ZMO0112, PepSY domain-containing protein, Zymomonas mobilis

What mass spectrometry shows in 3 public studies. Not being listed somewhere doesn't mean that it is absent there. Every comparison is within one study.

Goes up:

cellobiose-adapted growth vs glucose growth, in cell pellets of Zymomonas mobilis ZM4 expressing Caulobacter crescentus glycosyl hydrolase GH3: quantified only in cellobiose (n=3)
cellobiose-adapted growth vs glucose growth, in extracellular fraction (culture supernatant) of Zymomonas mobilis ZM4 expressing Caulobacter crescentus glycosyl hydrolase GH3: 3.6-fold (n=3)
6 h vs first sample during ammonium-limited shift to N2 fixation, in anaerobic minimal-medium cultures of Zymomonas mobilis ZM4 grown on glucose: 2.2-fold (n=3)
0.15 M isobutanol vs untreated minimal medium, in Zymomonas mobilis ZM4 cultures grown anaerobically: 1.7-fold (n=4)

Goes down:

sucrose-adapted growth vs glucose growth, in extracellular fraction (culture supernatant) of Zymomonas mobilis ZM4 expressing Caulobacter crescentus glycosyl hydrolase GH3: 1.6-fold (n=3)